== Uncharacterized protein (BMP10), Sus scrofa [ENSSSCP00000008908] ==

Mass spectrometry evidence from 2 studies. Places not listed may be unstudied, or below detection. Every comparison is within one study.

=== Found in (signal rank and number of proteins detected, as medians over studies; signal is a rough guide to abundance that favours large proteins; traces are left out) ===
right atrium: #170 of 5200 (1 study)
heart: #290 of 2400 (1 study)
left ventricle: #2600 of 5000 (1 study)

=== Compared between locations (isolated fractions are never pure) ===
heart tissue biopsies of pigs | right atrium vs right ventricle | 360x higher (n=3)